**Bet1 golgi vesicular membrane trafficking protein (BET1), Chlorocebus sabaeus**

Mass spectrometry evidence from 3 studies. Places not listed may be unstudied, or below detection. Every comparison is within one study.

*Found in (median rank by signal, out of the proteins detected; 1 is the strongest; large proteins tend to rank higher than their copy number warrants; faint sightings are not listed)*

* Vero E6 cells — rank 2800 of 6100 (1 study)
* Vero E6 cells (Chlorocebus sabaeus with Severe acute respiratory syndrome coronavirus 2) — rank 3000 of 5300 (2 studies, 3000 to 3100)
* COS-7 cells — rank 4200 of 7900 (1 study)